Title: Ctnnal1 (Alpha-catulin) in Rattus norvegicus

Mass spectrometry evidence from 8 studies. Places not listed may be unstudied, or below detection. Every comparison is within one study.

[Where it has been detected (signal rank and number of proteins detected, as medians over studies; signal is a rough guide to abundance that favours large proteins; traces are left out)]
Sertoli cells	no. 1100 of 4400 (1 study)
trigeminal ganglion	no. 1600 of 4800 (1 study)
spermatids	no. 1800 of 4200 (1 study)
spinal cord	no. 2400 of 6700 (2 studies, 1100 to 3700)
neurointermediate lobe of pituitary	no. 2700 of 7300 (2 studies, 2700 to 2800)
spermatocytes	no. 2400 of 4300 (1 study)
INS-1E cells	no. 5900 of 10000 (1 study)

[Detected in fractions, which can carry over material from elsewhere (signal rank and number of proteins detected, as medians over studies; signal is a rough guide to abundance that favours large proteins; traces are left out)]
INS-1E cells, nucleus	no. 2600 of 9300 (1 study)

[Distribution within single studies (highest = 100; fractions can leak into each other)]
fractions of INS-1E cells: nucleus 100, cytoplasm 20, whole 19, membranes 10

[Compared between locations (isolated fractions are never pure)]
synaptic vesicle fraction vs synaptosome fraction [Rattus norvegicus brain]: 34× higher (n=3)
nucleus vs total lysate [Rattus norvegicus INS-1E cells]: 5.1× higher (n=3)